Polar metabolites in human K562 cells treated with the PKC inhibitor GF109203X in standard folic acid

Human K562 erythroleukaemia cells were grown for 6 days in medium with 2000 nM folic acid, with either 5 µM GF109203X or vehicle. GF109203X (bisindolylmaleimide I) inhibits protein kinase C by competing with ATP. The study proposes that PKC drives the erythroid differentiation triggered by folate shortage. Polar metabolites were measured by targeted HILIC LC-MS.

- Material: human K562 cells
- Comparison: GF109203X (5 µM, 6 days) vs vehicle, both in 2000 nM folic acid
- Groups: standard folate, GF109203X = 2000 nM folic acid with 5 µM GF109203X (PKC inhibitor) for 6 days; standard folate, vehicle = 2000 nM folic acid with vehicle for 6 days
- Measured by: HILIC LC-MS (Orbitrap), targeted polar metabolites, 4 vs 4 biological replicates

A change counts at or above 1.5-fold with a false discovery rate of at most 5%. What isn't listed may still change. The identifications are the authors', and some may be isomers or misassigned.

Of 106 compounds compared, 10 were higher and 7 lower in “standard folate, GF109203X” than in “standard folate, vehicle”.

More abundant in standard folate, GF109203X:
Phosphoethanolamine: 11×, 4/4 agree, q=3e-07; Cytidine: 2.8×, 4/4 agree, q=5e-06; Phosphocreatine: 2.2×, 4/4 agree, q=8e-06; Betaine: 2×, 4/4 agree, q=2e-06; Glycineamide ribonucleotide: 1.9×, 4/4 agree, q=2e-06; Choline: 1.9×, 4/4 agree, q=2e-06; Cystine: 1.8×, 4/4 agree, q=0.04; Glycerophosphocholine: 1.8×, 4/4 agree, q=5e-07; Phosphoserine: 1.6×, 4/4 agree, q=0.001; Mannose: 1.6×, 4/4 agree, q=0.009.

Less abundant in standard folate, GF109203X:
GABA: 2.5×, 4/4 agree, q=4e-07; Sorbitol: 2.1×, 4/4 agree, q=0.03; Dihydroxyacetone phosphate: 1.8×, 4/4 agree, q=0.03; 1-Methylnicotinamide: 1.8×, 4/4 agree, q=9e-07; AICAR: 1.8×, 4/4 agree, q=0.0006; Orotic acid: 1.6×, 4/4 agree, q=0.006; IMP: 1.6×, 4/4 agree, q=0.001.

Phosphoethanolamine rises about 11-fold with the inhibitor, and choline and glycerophosphocholine also increase, which points to altered phospholipid head-group metabolism. AICAR and IMP fall modestly. At micromolar concentrations GF109203X also inhibits other kinases such as GSK3 and RSK, so not every change need stem from PKC.